## Oryza sativa prx123, Peroxidase

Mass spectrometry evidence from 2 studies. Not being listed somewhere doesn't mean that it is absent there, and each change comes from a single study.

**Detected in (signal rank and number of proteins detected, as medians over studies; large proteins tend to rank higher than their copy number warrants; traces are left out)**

shoot (Oryza sativa with Rhizoctonia solani) [no. 1700 of 4300 (1 study)]
shoot [no. 1900 of 4300 (1 study)]
seedling [no. 2900 of 4200 (1 study)]

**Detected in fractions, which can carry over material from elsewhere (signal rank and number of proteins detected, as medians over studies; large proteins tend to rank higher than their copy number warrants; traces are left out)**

shoot, extracellular vesicles [no. 960 of 3900 (1 study)]